nuoJ NADH-quinone oxidoreductase subunit J in Bordetella pertussis

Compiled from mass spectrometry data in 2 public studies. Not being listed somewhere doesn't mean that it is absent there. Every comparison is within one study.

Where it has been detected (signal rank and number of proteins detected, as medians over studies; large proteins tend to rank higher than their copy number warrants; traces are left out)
- cultured cells	#830 of 1700 (2 studies, 570 to 1100)

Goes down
- hfq deletion vs wild type, both in iron-replete medium — Bordetella pertussis Tohama I cultured in Steiner-Scholte medium — quantified only in WT iron-replete (n=4)
- iron-depleted vs iron-replete medium, wild type — Bordetella pertussis Tohama I cultured in Steiner-Scholte medium — quantified only in WT iron-replete (n=4)
- 50 mM MgSO4 modulating conditions vs non-modulating conditions, in wild type — Bordetella pertussis Tohama I cells grown in Stainer-Scholte medium — 1.5x (n=5)